**Yes1 (Tyrosine-protein kinase Yes), Rattus norvegicus**

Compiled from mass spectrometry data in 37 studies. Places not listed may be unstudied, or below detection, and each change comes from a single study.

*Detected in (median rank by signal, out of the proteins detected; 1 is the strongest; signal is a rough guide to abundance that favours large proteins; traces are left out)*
glomerulus [rank 980 of 6200 (1 study)]
urine [rank 690 of 1900 (1 study)]
kidney tubules [rank 1200 of 5900 (1 study)]
kidney [rank 1700 of 5100 (5 studies, 860 to 3700)]
lung [rank 1800 of 5100 (3 studies, 1100 to 2400)]
cerebellum molecular layer [rank 1800 of 5100 (1 study)]
Sertoli cells [rank 1700 of 4400 (1 study)]
submandibular gland [rank 1800 of 4700 (1 study)]
bone marrow mesenchymal stromal cells [rank 2300 of 7300 (1 study)]
trigeminal ganglion [rank 1800 of 4800 (1 study)]
R28 cells [rank 1700 of 4200 (1 study)]
brain [rank 1600 of 3400 (4 studies, 1200 to 4700)]
spinal cord [rank 1900 of 4900 (3 studies, 860 to 2800)]
liver [rank 2100 of 5600 (2 studies, 1500 to 2800)]
cerebellar white matter [rank 2000 of 4900 (1 study)]
spermatocytes [rank 2000 of 4300 (1 study)]
testis [rank 1700 of 3100 (3 studies, 1700 to 2600)]
heart [rank 2500 of 6400 (3 studies, 2000 to 2800)]
NR8383 cells [rank 2500 of 6000 (1 study)]
frontal cortex [rank 2800 of 6700 (1 study)]
spleen [rank 1800 of 2600 (1 study)]
hippocampus [rank 3200 of 8000 (3 studies, 1100 to 4900)]
spermatids [rank 2400 of 4200 (1 study)]
cardiomyocytes [rank 2800 of 5500 (1 study)]
primitive heart tube [rank 3300 of 7100 (1 study)]
heart primordium [rank 3400 of 7200 (1 study)]
cortical neurons [rank 2900 of 4700 (1 study)]
left ventricle [rank 3200 of 5400 (1 study)]
neurointermediate lobe of pituitary [rank 3800 of 7400 (2 studies, 2800 to 4800)]
medial amygdala [rank 3000 of 4500 (1 study)]
atrial cardiomyocytes [rank 3000 of 4400 (1 study)]
right atrium [rank 3600 of 5700 (1 study)]
right ventricle [rank 3500 of 5300 (1 study)]

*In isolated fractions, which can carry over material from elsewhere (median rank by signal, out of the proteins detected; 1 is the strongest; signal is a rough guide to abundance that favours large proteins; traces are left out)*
L6 myoblasts, membranes [rank 580 of 6200 (1 study)]
liver, microsomes [rank 1300 of 5400 (1 study)]

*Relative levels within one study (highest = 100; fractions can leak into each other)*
lung 100, kidney 74, testis 60
microvascular fragment spheroids 100, angiotumoroids 44

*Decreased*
angiotumoroid (tumor cells plus microvascular fragments) vs microvascular fragment spheroid — angiotumoroids of primary rat breast tumor cells co-cultured with adipose-derived microvascular fragments in low-attachment culture vs spheroids of rat adipose-derived microvascular fragments grown in low-attachment culture — 2.3x (n=4)
3 days of differentiation vs undifferentiated myoblasts — membrane-enriched fraction of rat L6 myoblast cell line differentiated into myotubes — 1.7x (n=3)
7-day myotubes vs undifferentiated myoblasts — membrane-enriched fraction of rat L6 myoblast cell line differentiated into myotubes — 2.1x (n=3)
bronchopulmonary dysplasia model with vehicle vs sham — lungs of neonatal rats — quantified only in Sham (n=6)

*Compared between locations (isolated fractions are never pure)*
brain vs liver — Rattus norvegicus — 2.9x higher (n=3)
left atrium vs left ventricle — heart tissue of rats — 2x lower (n=3)
testis vs liver — Rattus norvegicus — 2x higher (n=3)